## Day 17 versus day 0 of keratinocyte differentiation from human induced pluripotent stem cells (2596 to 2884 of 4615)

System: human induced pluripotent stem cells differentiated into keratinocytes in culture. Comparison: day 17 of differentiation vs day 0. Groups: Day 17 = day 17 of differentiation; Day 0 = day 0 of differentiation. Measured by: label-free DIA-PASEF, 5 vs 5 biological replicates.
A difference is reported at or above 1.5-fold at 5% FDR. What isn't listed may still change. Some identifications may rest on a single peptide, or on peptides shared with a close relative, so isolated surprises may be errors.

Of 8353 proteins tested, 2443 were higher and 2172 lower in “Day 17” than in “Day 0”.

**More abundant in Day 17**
Succinate--CoA ligase [ADP/GDP-forming] subunit alpha, mitochondrial (SUCLG1) [P53597]: 2.2-fold, 5/5 agree; Transmembrane emp24 domain-containing protein 7 (TMED7) [Q9Y3B3]: 2.2-fold, 5/5 agree; Golgin subfamily A member 2 (GOLGA2) [Q08379]: 2.2-fold, 5/5 agree; Ragulator complex protein LAMTOR3 (LAMTOR3) [Q9UHA4]: 2.2-fold, 5/5 agree; Mitogen-activated protein kinase 1 (MAPK1) [P28482]: 2.2-fold, 5/5 agree; Protein NCBP2AS2 (NCBP2AS2) [Q69YL0]: 2.2-fold, 5/5 agree; TRPM8 channel-associated factor 1 (TCAF1) [Q9Y4C2]: 2.2-fold, 5/5 agree; Liprin-beta-2 (PPFIBP2) [Q8ND30]: 2.2-fold, 5/5 agree; 1-acyl-sn-glycerol-3-phosphate acyltransferase beta (AGPAT2) [O15120]: 2.2-fold, 4/4 agree.
Testis-expressed protein 264 (TEX264) [Q9Y6I9]: 2.2-fold, 5/5 agree; RUS family member 1 (RUSF1) [Q96GQ5]: 2.2-fold, 5/5 agree; Hydroxysteroid dehydrogenase-like protein 2 (HSDL2) [Q6YN16]: 2.2-fold, 5/5 agree; Laminin subunit beta-3 (LAMB3) [Q13751]: 2.2-fold, 4/4 agree; Actin-related protein 2/3 complex subunit 4 (ARPC4) [P59998]: 2.2-fold, 5/5 agree; Coactosin-like protein (COTL1) [Q14019]: 2.2-fold, 5/5 agree; 5'-AMP-activated protein kinase subunit beta-2 (PRKAB2) [O43741]: 2.2-fold, 5/5 agree; Cytoplasmic dynein 1 light intermediate chain 2 (DYNC1LI2) [O43237]: 2.2-fold, 5/5 agree; Ras-related protein Rab-38 (RAB38) [P57729]: 2.2-fold, 5/5 agree.
Metallophosphoesterase 1 (MPPE1) [Q53F39]: 2.2-fold, 2/2 agree; Formylglycine-generating enzyme (SUMF1) [Q8NBK3]: 2.2-fold, 5/5 agree; Fatty acid CoA ligase Acsl3 (ACSL3) [O95573]: 2.2-fold, 5/5 agree; 182 kDa tankyrase-1-binding protein (TNKS1BP1) [Q9C0C2]: 2.2-fold, 5/5 agree; Glycerol-3-phosphate dehydrogenase 1-like protein (GPD1L) [Q8N335]: 2.2-fold, 5/5 agree; Transmembrane emp24 domain-containing protein 2 (TMED2) [Q15363]: 2.2-fold, 5/5 agree; Surfeit locus protein 4 (SURF4) [O15260]: 2.2-fold, 5/5 agree; LEM domain-containing protein 2 (LEMD2) [Q8NC56]: 2.2-fold, 5/5 agree; Cystatin-B (CSTB) [P04080]: 2.2-fold, 5/5 agree.
Brain acid soluble protein 1 (BASP1) [P80723]: 2.2-fold, 5/5 agree; CD63 antigen (CD63) [P08962]: 2.2-fold, 5/5 agree; Methylmalonyl-CoA mutase, mitochondrial (MMUT) [P22033]: 2.2-fold, 5/5 agree; Sorting nexin-9 (SNX9) [Q9Y5X1]: 2.2-fold, 5/5 agree; Acyl-CoA synthetase short-chain family member 3, mitochondrial (ACSS3) [Q9H6R3]: 2.2-fold, 5/5 agree; Probable aminopeptidase NPEPL1 (NPEPL1) [Q8NDH3]: 2.2-fold, 5/5 agree; Actin, gamma-enteric smooth muscle (ACTG2) [P63267]: 2.2-fold, 5/5 agree; DnaJ homolog subfamily B member 9 (DNAJB9) [Q9UBS3]: 2.2-fold, 2/2 agree; Tuftelin (TUFT1) [Q9NNX1]: 2.2-fold, 5/5 agree.
Golgi-associated PDZ and coiled-coil motif-containing protein (GOPC) [Q9HD26]: 2.2-fold, 5/5 agree; Actin-related protein 10 (ACTR10) [Q9NZ32]: 2.2-fold, 5/5 agree; Glypican-1 (GPC1) [P35052]: 2.2-fold, 5/5 agree; Tubulin-specific chaperone cofactor E-like protein (TBCEL) [Q5QJ74]: 2.2-fold, 5/5 agree; Dolichyl-diphosphooligosaccharide--protein glycosyltransferase subunit DAD1 (DAD1) [P61803]: 2.2-fold, 5/5 agree; Lanosterol synthase (LSS) [P48449]: 2.2-fold, 5/5 agree; E3 ubiquitin-protein ligase RNFT1 (RNFT1) [Q5M7Z0]: 2.2-fold, 3/3 agree; Armadillo repeat-containing X-linked protein 3 (ARMCX3) [Q9UH62]: 2.2-fold, 5/5 agree; Caspase recruitment domain-containing protein 11 (CARD11) [Q9BXL7]: 2.2-fold, 5/5 agree.
TATA element modulatory factor (TMF1) [P82094]: 2.2-fold, 5/5 agree; Phosphofurin acidic cluster sorting protein 2 (PACS2) [Q86VP3]: 2.2-fold, 5/5 agree; MARVEL domain-containing protein 1 (MARVELD1) [Q9BSK0]: 2.2-fold, 5/5 agree; cAMP-dependent protein kinase catalytic subunit alpha (PRKACA) [P17612]: 2.2-fold, 5/5 agree; Golgi resident protein GCP60 (ACBD3) [Q9H3P7]: 2.2-fold, 5/5 agree; Transmembrane 9 superfamily member 4 (TM9SF4) [Q92544]: 2.2-fold, 5/5 agree; ADP-ribosylation factor 4 (ARF4) [P18085]: 2.2-fold, 5/5 agree; 3-hydroxyisobutyrate dehydrogenase, mitochondrial (HIBADH) [P31937]: 2.2-fold, 5/5 agree; Protein-associating with the carboxyl-terminal domain of ezrin (SCYL3) [Q8IZE3]: 2.2-fold, 5/5 agree.
Rho GDP-dissociation inhibitor 1 (ARHGDIA) [P52565]: 2.2-fold, 5/5 agree; Lipoamide acyltransferase component of branched-chain alpha-keto acid dehydrogenase complex, mitochondrial (DBT) [P11182]: 2.2-fold, 5/5 agree; Solute carrier family 49 member 4 (SLC49A4) [Q96SL1]: 2.2-fold, 4/4 agree; Adhesion G protein-coupled receptor B1 (ADGRB1) [O14514]: 2.2-fold, 3/3 agree; Leucine-rich repeat-containing protein 41 (LRRC41) [Q15345]: 2.2-fold, 5/5 agree; cGMP-inhibited 3',5'-cyclic phosphodiesterase 3A (PDE3A) [Q14432]: 2.2-fold, 5/5 agree; Glycerol-3-phosphate dehydrogenase, mitochondrial (GPD2) [P43304]: 2.2-fold, 5/5 agree; Sodium/potassium-transporting ATPase subunit alpha-1 (ATP1A1) [P05023]: 2.2-fold, 5/5 agree; Protein disulfide-isomerase TMX3 (TMX3) [Q96JJ7]: 2.2-fold, 5/5 agree.
Long-chain fatty acid transport protein 4 (SLC27A4) [Q6P1M0]: 2.2-fold, 5/5 agree; Protein S100-A13 (S100A13) [Q99584]: 2.2-fold, 5/5 agree; Alpha-centractin (ACTR1A) [P61163]: 2.1-fold, 5/5 agree; Polyisoprenoid diphosphate/phosphate phosphohydrolase PLPP6 (PLPP6) [Q8IY26]: 2.1-fold, 5/5 agree; Zinc finger protein 800 (ZNF800) [Q2TB10]: 2.1-fold, 2/2 agree; N-alpha-acetyltransferase 80 (NAA80) [Q93015]: 2.1-fold, 5/5 agree; Misshapen-like kinase 1 (MINK1) [Q8N4C8]: 2.1-fold, 5/5 agree; Malonate--CoA ligase ACSF3, mitochondrial (ACSF3) [Q4G176]: 2.1-fold, 5/5 agree; Phosphatidylinositol-3-phosphate phosphatase MTMR1 (MTMR1) [Q13613]: 2.1-fold, 5/5 agree.
Signal peptidase complex subunit 1 (SPCS1) [Q9Y6A9]: 2.1-fold, 4/4 agree; Sideroflexin-1 (SFXN1) [Q9H9B4]: 2.1-fold, 5/5 agree; Actin-related protein 2/3 complex subunit 2 (ARPC2) [O15144]: 2.1-fold, 5/5 agree; RING finger protein 141 (RNF141) [Q8WVD5]: 2.1-fold, 5/5 agree; Golgin subfamily B member 1 (GOLGB1) [Q14789]: 2.1-fold, 5/5 agree; COMM domain-containing protein 4 (COMMD4) [Q9H0A8]: 2.1-fold, 5/5 agree; Integrin beta-6 (ITGB6) [P18564]: 2.1-fold, 3/3 agree; WD repeat-containing protein 13 (WDR13) [Q9H1Z4]: 2.1-fold, 5/5 agree; VPS10 domain-containing receptor SorCS2 (SORCS2) [Q96PQ0]: 2.1-fold, 4/4 agree.
Lysophosphatidylserine lipase ABHD12 (ABHD12) [Q8N2K0]: 2.1-fold, 5/5 agree; Single-strand selective monofunctional uracil DNA glycosylase (SMUG1) [Q53HV7]: 2.1-fold, 5/5 agree; Keratin, type II cytoskeletal 79 (KRT79) [Q5XKE5]: 2.1-fold, 3/3 agree; Nuclear distribution protein nudE-like 1 (NDEL1) [Q9GZM8]: 2.1-fold, 5/5 agree; Calcium-independent phospholipase A2-gamma (PNPLA8) [Q9NP80]: 2.1-fold, 5/5 agree; CST complex subunit STN1 (STN1) [Q9H668]: 2.1-fold, 5/5 agree; Corrinoid adenosyltransferase MMAB (MMAB) [Q96EY8]: 2.1-fold, 5/5 agree; Phosphofurin acidic cluster sorting protein 1 (PACS1) [Q6VY07]: 2.1-fold, 5/5 agree; SH3 domain-binding glutamic acid-rich-like protein 3 (SH3BGRL3) [Q9H299]: 2.1-fold, 5/5 agree.
Ninein-like protein (NINL) [Q9Y2I6]: 2.1-fold, 5/5 agree; Telomerase protein component 1 (TEP1) [Q99973]: 2.1-fold, 4/4 agree; E3 ubiquitin-protein ligase TM129 (TMEM129) [A0AVI4]: 2.1-fold, 5/5 agree; Carboxypeptidase Q (CPQ) [Q9Y646]: 2.1-fold, 4/4 agree; Non-selective voltage-gated ion channel VDAC1 (VDAC1) [P21796]: 2.1-fold, 5/5 agree; Cell division control protein 42 homolog (CDC42) [P60953]: 2.1-fold, 5/5 agree; Rabankyrin-5 (ANKFY1) [Q9P2R3]: 2.1-fold, 5/5 agree; F-box only protein 50 (NCCRP1) [Q6ZVX7]: 2.1-fold, 5/5 agree; Chloride channel CLIC-like protein 1 (CLCC1) [Q96S66]: 2.1-fold, 5/5 agree.
Ras-related C3 botulinum toxin substrate 3 (RAC3) [P60763]: 2.1-fold, 5/5 agree; B-cell receptor-associated protein 29 (BCAP29) [Q9UHQ4]: 2.1-fold, 5/5 agree; Protein YIPF6 (YIPF6) [Q96EC8]: 2.1-fold, 5/5 agree; Delta(3,5)-Delta(2,4)-dienoyl-CoA isomerase, mitochondrial (ECH1) [Q13011]: 2.1-fold, 5/5 agree; Neutral amino acid transporter 9 (SLC38A9) [Q8NBW4]: 2.1-fold, 5/5 agree; Biogenesis of lysosome-related organelles complex 1 subunit 5 (BLOC1S5) [Q8TDH9]: 2.1-fold, 5/5 agree; Transmembrane emp24 domain-containing protein 10 (TMED10) [P49755]: 2.1-fold, 5/5 agree; Delta(14)-sterol reductase TM7SF2 (TM7SF2) [O76062]: 2.1-fold, 5/5 agree; GPI alpha-1,4-mannosyltransferase I, catalytic subunit (PIGM) [Q9H3S5]: 2.1-fold, 5/5 agree.
Rab11 family-interacting protein 1 (RAB11FIP1) [Q6WKZ4]: 2.1-fold, 5/5 agree; Ras association domain-containing protein 2 (RASSF2) [P50749]: 2.1-fold, 5/5 agree; Serine/threonine-protein kinase 38 (STK38) [Q15208]: 2.1-fold, 5/5 agree; Actin, alpha skeletal muscle (ACTA1) [P68133]: 2.1-fold, 5/5 agree; Lysophospholipase-like protein 1 (LYPLAL1) [Q5VWZ2]: 2.1-fold, 5/5 agree; Probable cysteine--tRNA ligase, mitochondrial (CARS2) [Q9HA77]: 2.1-fold, 5/5 agree; Coiled-coil domain-containing protein 90B, mitochondrial (CCDC90B) [Q9GZT6]: 2.1-fold, 5/5 agree; Prolyl 3-hydroxylase 3 (P3H3) [Q8IVL6]: 2.1-fold, 5/5 agree; EF-hand calcium-binding domain-containing protein 14 (EFCAB14) [O75071]: 2.1-fold, 4/4 agree.
Procollagen galactosyltransferase 1 (COLGALT1) [Q8NBJ5]: 2.1-fold, 5/5 agree; Serine/threonine-protein kinase 3 (STK3) [Q13188]: 2.1-fold, 5/5 agree; Electron transfer flavoprotein subunit alpha, mitochondrial (ETFA) [P13804]: 2.1-fold, 5/5 agree; 2,4-dienoyl-CoA reductase [(3E)-enoyl-CoA-producing], mitochondrial (DECR1) [Q16698]: 2.1-fold, 5/5 agree; Optic atrophy 3 protein (OPA3) [Q9H6K4]: 2.1-fold, 5/5 agree; Pleckstrin homology domain-containing family F member 1 (PLEKHF1) [Q96S99]: 2.1-fold, 3/3 agree; Protein CLN8 (CLN8) [Q9UBY8]: 2.1-fold, 5/5 agree; Serine/threonine-protein kinase 11-interacting protein (STK11IP) [Q8N1F8]: 2.1-fold, 5/5 agree; Alpha-aminoadipic semialdehyde dehydrogenase (ALDH7A1) [P49419]: 2.1-fold, 5/5 agree.
Fas apoptotic inhibitory molecule 1 (FAIM) [Q9NVQ4]: 2.1-fold, 5/5 agree; Ras-related protein Rap-1b (RAP1B) [P61224]: 2.1-fold, 5/5 agree; Rho GTPase-activating protein 23 (ARHGAP23) [Q9P227]: 2.1-fold, 5/5 agree; Annexin A5 (ANXA5) [P08758]: 2.1-fold, 5/5 agree; Fibulin-2 (FBLN2) [P98095]: 2.1-fold, 3/3 agree; Biogenesis of lysosome-related organelles complex 1 subunit 1 (BLOC1S1) [P78537]: 2.1-fold, 5/5 agree; Quinone oxidoreductase PIG3 (TP53I3) [Q53FA7]: 2.1-fold, 5/5 agree; Acyl-coenzyme A thioesterase MBLAC2 (MBLAC2) [Q68D91]: 2.1-fold, 5/5 agree; Cerebral cavernous malformations 2 protein (CCM2) [Q9BSQ5]: 2.1-fold, 5/5 agree.
Disco-interacting protein 2 homolog B (DIP2B) [Q9P265]: 2.1-fold, 5/5 agree; DnaJ homolog subfamily C member 5 (DNAJC5) [Q9H3Z4]: 2.1-fold, 5/5 agree; Epidermal growth factor receptor substrate 15 (EPS15) [P42566]: 2.1-fold, 5/5 agree; Rho guanine nucleotide exchange factor 18 (ARHGEF18) [Q6ZSZ5]: 2.1-fold, 5/5 agree; AP-2 complex subunit alpha-2 (AP2A2) [O94973]: 2.1-fold, 5/5 agree; Protein HEG homolog 1 (HEG1) [Q9ULI3]: 2.1-fold, 3/3 agree; Fatty-acid amide hydrolase 1 (FAAH) [O00519]: 2.1-fold, 5/5 agree; Trophoblast glycoprotein (TPBG) [Q13641]: 2.1-fold, 5/5 agree; Latent-transforming growth factor beta-binding protein 1 (LTBP1) [Q14766]: 2.1-fold, 5/5 agree.
Golgi-resident adenosine 3',5'-bisphosphate 3'-phosphatase (BPNT2) [Q9NX62]: 2.1-fold, 5/5 agree.

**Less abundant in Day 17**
Polycomb protein SUZ12 (SUZ12) [Q15022]: 2-fold, 5/5 agree; CUB and sushi domain-containing protein 2 (CSMD2) [Q7Z408]: 2-fold, 4/4 agree; Mothers against decapentaplegic homolog 4 (SMAD4) [Q13485]: 2-fold, 5/5 agree; High mobility group protein B2 (HMGB2) [P26583]: 2-fold, 5/5 agree; Coiled-coil domain-containing protein 71 (CCDC71) [Q8IV32]: 2-fold, 5/5 agree; DENN domain-containing protein 5A (DENND5A) [Q6IQ26]: 2-fold, 5/5 agree; Transcription initiation factor TFIID subunit 4 (TAF4) [O00268]: 2-fold, 5/5 agree; Target of EGR1 protein 1 (TOE1) [Q96GM8]: 2-fold, 5/5 agree; Exosome complex component RRP43 (EXOSC8) [Q96B26]: 2-fold, 5/5 agree; Histone RNA hairpin-binding protein (SLBP) [Q14493]: 2-fold, 5/5 agree; Small vasohibin-binding protein (SVBP) [Q8N300]: 2-fold, 5/5 agree; YEATS domain-containing protein 4 (YEATS4) [O95619]: 2-fold, 5/5 agree; Probable RNA-binding protein 19 (RBM19) [Q9Y4C8]: 2-fold, 5/5 agree; Cleavage and polyadenylation specificity factor subunit 3 (CPSF3) [Q9UKF6]: 2-fold, 5/5 agree; 3-hydroxy-3-methylglutaryl-coenzyme A reductase (HMGCR) [P04035]: 2-fold, 5/5 agree; Ribonuclease P protein subunit p30 (RPP30) [P78346]: 2-fold, 5/5 agree; ATR-interacting protein (ATRIP) [Q8WXE1]: 2-fold, 5/5 agree; Poly(A) polymerase alpha (PAPOLA) [P51003]: 2-fold, 5/5 agree; Non-structural maintenance of chromosomes element 3 homolog (NSMCE3) [Q96MG7]: 2-fold, 5/5 agree; Protein-lysine N-trimethyltransferase SMYD5 (SMYD5) [Q6GMV2]: 2-fold, 5/5 agree; Kelch domain-containing protein 2 (KLHDC2) [Q9Y2U9]: 2-fold, 5/5 agree; Poly(A)-specific ribonuclease PARN (PARN) [O95453]: 2-fold, 5/5 agree; Clustered mitochondria protein homolog (CLUH) [O75153]: 2-fold, 5/5 agree; Cytoplasmic dynein 2 heavy chain 1 (DYNC2H1) [Q8NCM8]: 2-fold, 5/5 agree; E3 ubiquitin-protein ligase NEURL3 (NEURL3) [Q96EH8]: 2-fold, 4/4 agree; Queuine tRNA-ribosyltransferase catalytic subunit 1 (QTRT1) [Q9BXR0]: 2-fold, 5/5 agree; Diphthine--ammonia ligase (DPH6) [Q7L8W6]: 2-fold, 5/5 agree; Transcription initiation factor TFIID subunit 6 (TAF6) [P49848]: 2-fold, 5/5 agree.
Exosome complex component RRP40 (EXOSC3) [Q9NQT5]: 2-fold, 5/5 agree; Protein N-lysine methyltransferase METTL21A (METTL21A) [Q8WXB1]: 2-fold, 5/5 agree; Dynamin-1 (DNM1) [Q05193]: 2-fold, 2/2 agree; Stearoyl-CoA desaturase (SCD) [O00767]: 2-fold, 5/5 agree; B-cell CLL/lymphoma 9 protein (BCL9) [O00512]: 2-fold, 4/4 agree; Tumor suppressor candidate 2 (TUSC2) [O75896]: 2-fold, 5/5 agree; Pseudouridylate synthase RPUSD4, mitochondrial (RPUSD4) [Q96CM3]: 2-fold, 5/5 agree; Lysine-specific demethylase 4A (KDM4A) [O75164]: 2-fold, 5/5 agree; Ras association domain-containing protein 3 (RASSF3) [Q86WH2]: 2-fold, 2/2 agree; Neurochondrin (NCDN) [Q9UBB6]: 2-fold, 5/5 agree; Serine/threonine-protein kinase tousled-like 2 (TLK2) [Q86UE8]: 2-fold, 5/5 agree; Huntingtin-interacting protein 1 (HIP1) [O00291]: 2-fold, 5/5 agree; Matrin-3 (MATR3) [P43243]: 2-fold, 5/5 agree; Small ribosomal subunit protein uS2 (RPSA) [P08865]: 2-fold, 5/5 agree; Proliferating cell nuclear antigen (PCNA) [P12004]: 2-fold, 5/5 agree; Solute carrier family 25 member 36 (SLC25A36/SLC25A33) [Q96CQ1]: 2-fold, 5/5 agree; Nuclear speckle splicing regulatory protein 1 (NSRP1) [Q9H0G5]: 2-fold, 3/3 agree; Small ribosomal subunit protein uS19 (RPS15) [P62841]: 2-fold, 5/5 agree; Non-structural maintenance of chromosomes element 4 homolog A (NSMCE4A) [Q9NXX6]: 2-fold, 5/5 agree; U1 small nuclear ribonucleoprotein C (SNRPC) [P09234]: 2-fold, 5/5 agree; Bifunctional peptidase and arginyl-hydroxylase JMJD5 (KDM8) [Q8N371]: 2-fold, 5/5 agree; Zinc finger protein 687 (ZNF687) [Q8N1G0]: 2-fold, 5/5 agree; Katanin p60 ATPase-containing subunit A1 (KATNA1) [O75449]: 2-fold, 5/5 agree; Exosome complex component RRP41 (EXOSC4) [Q9NPD3]: 2-fold, 5/5 agree; KAT8 regulatory NSL complex subunit 2 (KANSL2) [Q9H9L4]: 2-fold, 5/5 agree; Ubiquitin carboxyl-terminal hydrolase 13 (USP13) [Q92995]: 2-fold, 5/5 agree; Large ribosomal subunit protein eL27 (RPL27) [P61353]: 2-fold, 5/5 agree; Long-chain-fatty-acid--CoA ligase 4 (ACSL4) [O60488]: 2-fold, 5/5 agree.
Phospholipid-transporting ATPase IA (ATP8A1) [Q9Y2Q0]: 2-fold, 2/2 agree; Heme A synthase COX15 (COX15) [Q7KZN9]: 2-fold, 5/5 agree; Histone-lysine N-methyltransferase EHMT2 (EHMT2) [Q96KQ7]: 1.9-fold, 5/5 agree; 10 kDa heat shock protein, mitochondrial (HSPE1) [P61604]: 1.9-fold, 5/5 agree; F-box/LRR-repeat protein 12 (FBXL12) [Q9NXK8]: 1.9-fold, 5/5 agree; General transcription factor 3C polypeptide 2 (GTF3C2) [Q8WUA4]: 1.9-fold, 5/5 agree; Aldehyde dehydrogenase family 3 member A2 (ALDH3A2) [P51648]: 1.9-fold, 5/5 agree; Bifunctional 3'-phosphoadenosine 5'-phosphosulfate synthase 2 (PAPSS2) [O95340]: 1.9-fold, 5/5 agree; Cathepsin F (CTSF) [Q9UBX1]: 1.9-fold, 3/3 agree; Vacuolar ATPase assembly integral membrane protein VMA21 (VMA21) [Q3ZAQ7]: 1.9-fold, 5/5 agree; High mobility group protein B3 (HMGB3) [O15347]: 1.9-fold, 5/5 agree; Anaphase-promoting complex subunit 4 (ANAPC4) [Q9UJX5]: 1.9-fold, 5/5 agree; Protein PRRC2A (PRRC2A) [P48634]: 1.9-fold, 5/5 agree; Chromosome alignment-maintaining phosphoprotein 1 (CHAMP1) [Q96JM3]: 1.9-fold, 5/5 agree; 40-kDa huntingtin-associated protein (F8A1) [P23610]: 1.9-fold, 5/5 agree; Ribonuclease P protein subunit p29 (POP4) [O95707]: 1.9-fold, 5/5 agree; Stress-70 protein, mitochondrial (HSPA9) [P38646]: 1.9-fold, 5/5 agree; L-lactate dehydrogenase B chain (LDHB) [P07195]: 1.9-fold, 5/5 agree; Exosome complex component MTR3 (EXOSC6) [Q5RKV6]: 1.9-fold, 5/5 agree; Phosphatidylinositol-3,5-bisphosphate 3-phosphatase MTMR2 (MTMR2) [Q13614]: 1.9-fold, 5/5 agree; TBC1 domain family member 4 (TBC1D4) [O60343]: 1.9-fold, 5/5 agree; Nuclear transcription factor Y subunit gamma (NFYC) [Q13952]: 1.9-fold, 5/5 agree; Lethal(3)malignant brain tumor-like protein 2 (L3MBTL2) [Q969R5]: 1.9-fold, 5/5 agree; General transcription factor 3C polypeptide 1 (GTF3C1) [Q12789]: 1.9-fold, 5/5 agree; Polycomb protein EED (EED) [O75530]: 1.9-fold, 5/5 agree; Tyrosyl-DNA phosphodiesterase 1 (TDP1) [Q9NUW8]: 1.9-fold, 5/5 agree; Pogo transposable element with ZNF domain (POGZ) [Q7Z3K3]: 1.9-fold, 5/5 agree; Kinetochore-associated protein NSL1 homolog (NSL1) [Q96IY1]: 1.9-fold, 5/5 agree.
Protein arginine N-methyltransferase 7 (PRMT7) [Q9NVM4]: 1.9-fold, 5/5 agree; Cyclin-dependent kinase 12 (CDK12) [Q9NYV4]: 1.9-fold, 5/5 agree; Pentatricopeptide repeat-containing protein 1, mitochondrial (PTCD1) [O75127]: 1.9-fold, 5/5 agree; Mitotic spindle assembly checkpoint protein MAD2A (MAD2L1) [Q13257]: 1.9-fold, 5/5 agree; Serine/arginine-rich splicing factor 1 (SRSF1) [Q07955]: 1.9-fold, 5/5 agree; Activator of basal transcription 1 (ABT1) [Q9ULW3]: 1.9-fold, 5/5 agree; Nucleosome assembly protein 1-like 1 (NAP1L1) [P55209]: 1.9-fold, 5/5 agree; MYG1 exonuclease (MYG1) [Q9HB07]: 1.9-fold, 5/5 agree; Heterogeneous nuclear ribonucleoprotein A1-like 2 (HNRNPA1L2) [Q32P51]: 1.9-fold, 5/5 agree; Protein PRRC2C (PRRC2C) [Q9Y520]: 1.9-fold, 5/5 agree; Coronin-2B (CORO2B) [Q9UQ03]: 1.9-fold, 3/3 agree; Serine/threonine-protein kinase VRK3 (VRK3) [Q8IV63]: 1.9-fold, 5/5 agree; Tyrosine-protein kinase receptor TYRO3 (TYRO3) [Q06418]: 1.9-fold, 3/3 agree; Large ribosomal subunit protein eL42 (RPL36A) [P83881]: 1.9-fold, 5/5 agree; 85/88 kDa calcium-independent phospholipase A2 (PLA2G6) [O60733]: 1.9-fold, 4/4 agree; Ubiquitin carboxyl-terminal hydrolase 10 (USP10) [Q14694]: 1.9-fold, 5/5 agree; Nucleolar pre-ribosomal-associated protein 1 (URB1) [O60287]: 1.9-fold, 5/5 agree; Myristoylated alanine-rich C-kinase substrate (MARCKS) [P29966]: 1.9-fold, 5/5 agree; SR-related and CTD-associated factor 8 (SCAF8) [Q9UPN6]: 1.9-fold, 5/5 agree; Protein phosphatase EYA3 (EYA3) [Q99504]: 1.9-fold, 5/5 agree; Zinc finger MYM-type protein 1 (ZMYM1) [Q5SVZ6]: 1.9-fold, 5/5 agree; Adenylosuccinate synthetase isozyme 2 (ADSS2) [P30520]: 1.9-fold, 5/5 agree; Anaphase-promoting complex subunit 5 (ANAPC5) [Q9UJX4]: 1.9-fold, 5/5 agree; Small ribosomal subunit protein eS26 (RPS26) [P62854]: 1.9-fold, 5/5 agree; Protein NPAT (NPAT) [Q14207]: 1.9-fold, 5/5 agree; High affinity cationic amino acid transporter 1 (SLC7A1) [P30825]: 1.9-fold, 5/5 agree; rRNA-processing protein UTP23 homolog (UTP23) [Q9BRU9]: 1.9-fold, 5/5 agree; Collagen alpha-1(XXVI) chain (COL26A1) [Q96A83]: 1.9-fold, 3/3 agree.
Calcyclin-binding protein (CACYBP) [Q9HB71]: 1.9-fold, 5/5 agree; Pre-mRNA-splicing factor SYF2 (SYF2) [O95926]: 1.9-fold, 5/5 agree; Lipopolysaccharide-induced tumor necrosis factor-alpha factor (LITAF) [Q99732]: 1.9-fold, 5/5 agree; Peptidyl-prolyl cis-trans isomerase D (PPID) [Q08752]: 1.9-fold, 5/5 agree; Protein FAM171A2 (FAM171A2) [A8MVW0]: 1.9-fold, 5/5 agree; Proline-rich protein PRCC (PRCC) [Q92733]: 1.9-fold, 5/5 agree; Phosphoribosyl pyrophosphate synthase-associated protein 2 (PRPSAP2) [O60256]: 1.9-fold, 5/5 agree; rRNA 2'-O-methyltransferase fibrillarin (FBL) [P22087]: 1.9-fold, 5/5 agree; Histone PARylation factor 1 (HPF1) [Q9NWY4]: 1.9-fold, 5/5 agree; H/ACA ribonucleoprotein complex subunit DKC1 (DKC1) [O60832]: 1.9-fold, 5/5 agree; RecQ-mediated genome instability protein 1 (RMI1) [Q9H9A7]: 1.9-fold, 2/2 agree; CDK5 regulatory subunit-associated protein 2 (CDK5RAP2) [Q96SN8]: 1.9-fold, 5/5 agree; TATA-binding protein-associated factor 172 (BTAF1) [O14981]: 1.9-fold, 5/5 agree; NEDD4 family-interacting protein 1 (NDFIP1) [Q9BT67]: 1.9-fold, 4/4 agree; UPF0488 protein C8orf33 (C8orf33) [Q9H7E9]: 1.9-fold, 5/5 agree; RING-type E3 ubiquitin-protein ligase PPIL2 (PPIL2) [Q13356]: 1.9-fold, 5/5 agree; Large ribosomal subunit protein eL38 (RPL38) [P63173]: 1.9-fold, 5/5 agree; EEF1A lysine methyltransferase 2 (EEF1AKMT2) [Q5JPI9]: 1.9-fold, 5/5 agree; Distal membrane-arm assembly complex protein 1 (DMAC1) [Q96GE9]: 1.9-fold, 5/5 agree; WD repeat-containing protein 19 (WDR19) [Q8NEZ3]: 1.9-fold, 5/5 agree; Epoxide hydrolase 3 (EPHX3) [Q9H6B9]: 1.9-fold, 5/5 agree; THUMP domain-containing protein 1 (THUMPD1) [Q9NXG2]: 1.9-fold, 5/5 agree; Bridge-like lipid transfer protein family member 3B (BLTP3B) [A0JNW5]: 1.9-fold, 5/5 agree; Olfactory receptor 2M4 (OR2M4) [Q96R27]: 1.9-fold, 4/4 agree; Nucleolar protein 56 (NOP56) [O00567]: 1.9-fold, 5/5 agree; Small ribosomal subunit protein uS14 (RPS29) [P62273]: 1.9-fold, 5/5 agree; Zinc finger protein 668 (ZNF668) [Q96K58]: 1.9-fold, 5/5 agree; GTP-binding protein 2 (GTPBP2) [Q9BX10]: 1.9-fold, 5/5 agree.
Death-associated protein kinase 1 (DAPK1) [P53355]: 1.9-fold, 5/5 agree; Ubiquitin carboxyl-terminal hydrolase 28 (USP28) [Q96RU2]: 1.9-fold, 5/5 agree; Adenylate kinase isoenzyme 6 (AK6) [Q9Y3D8]: 1.9-fold, 3/3 agree; Ubiquitin conjugation factor E4 B (UBE4B) [O95155]: 1.9-fold, 5/5 agree.